## FLO7 (2-oxoadipate dioxygenase/decarboxylase, chloroplastic/amyloplastic) in Oryza sativa

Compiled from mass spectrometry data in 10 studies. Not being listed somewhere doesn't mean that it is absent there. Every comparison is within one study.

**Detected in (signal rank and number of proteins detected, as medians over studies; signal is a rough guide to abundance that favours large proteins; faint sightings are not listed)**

- seed [no. 320 of 6000 (1 study)]
- leaf (Oryza sativa with Magnaporthe oryzae) [no. 380 of 2300 (1 study)]
- seedling [no. 650 of 4200 (1 study)]
- anther [no. 600 of 1700 (1 study)]
- leaf [no. 1100 of 6200 (5 studies, 480 to 2800)]
- cultured cells [no. 800 of 1900 (1 study)]
- shoot (Oryza sativa with Rhizoctonia solani) [no. 1300 of 4300 (1 study)]
- shoot [no. 1300 of 4300 (1 study)]

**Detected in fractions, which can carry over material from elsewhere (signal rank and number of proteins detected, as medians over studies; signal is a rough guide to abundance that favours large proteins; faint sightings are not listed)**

- mature grain, starch granules [no. 160 of 1200 (1 study)]

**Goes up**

- 150 mM NaCl (12 h) vs untreated, in leaves of two-week-old hydroponically grown rice plants: 1.5× (n=3)

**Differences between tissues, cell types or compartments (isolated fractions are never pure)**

- seed vs leaf, in Oryza sativa: 5.7× higher (n=3)